## Metabolites identified in Amycolatopsis japonicum EDDS-deletion mutant cultures on agar plates

Amycolatopsis japonicum is a soil actinomycete that makes ethylenediaminedisuccinic acid (EDDS), a biodegradable metal chelator whose production is controlled by zinc availability. This strain lacks the gene needed for EDDS production. It was grown on agar plates, and material sampled across the plates was profiled by untargeted LC-MS/MS, with compounds named by matching fragment spectra to public libraries.

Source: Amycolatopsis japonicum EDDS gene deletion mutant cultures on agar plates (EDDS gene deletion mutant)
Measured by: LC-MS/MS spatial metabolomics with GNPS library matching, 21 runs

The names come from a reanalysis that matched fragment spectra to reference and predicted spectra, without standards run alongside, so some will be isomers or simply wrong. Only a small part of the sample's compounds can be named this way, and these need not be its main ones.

Molecule	Runs found in
N-Acetyltryptophan	20/21
gamma-Glutamylmethionine	18/21
Pantothenic acid	18/21
Lumichrome	17/21
N6-Succinyladenosine	17/21
Indolelactic acid	14/21
gamma-Glutamylglutamic acid	13/21
N,N'-Diacetylcadaverine	13/21
2,5-Bis(acetylamino)pentanoic acid	12/21
Trp-Phe	11/21
5-Hydroxyectoine	10/21
Monactin	10/21
Phenylalanyl-tryptophan	8/21
cyclo(Tyr-Pro)	7/21
pyroGlu-Pro	6/21
Dinactin	5/21
N,N'-Diacetylcystine	5/21
Thr-Phe	5/21
Trp-Trp	5/21
Indole-3-carboxylic acid	4/21
5'-Methylthioinosine	3/21
Cyclo(His-Pro)	3/21
Deferrioxamine E	3/21
N,N'-Diacetylputrescine	3/21
N6-Threonylcarbamoyladenosine	3/21
Trinactin	3/21
Bonactin	2/21
Ergothioneine	2/21
N6,N6,N6-Trimethyllysine	2/21
N6-Succinyl-AMP	2/21
Tyrosyl-proline	2/21
Tyrosyl-Valine	2/21
Val-Trp	2/21

The list holds several nactin ionophores (monactin, dinactin, trinactin, bonactin), the siderophore deferrioxamine E, the osmolyte 5-hydroxyectoine, and many small dipeptides and gamma-glutamyl peptides. Some compounds may come from the agar medium, not from A. japonicum itself.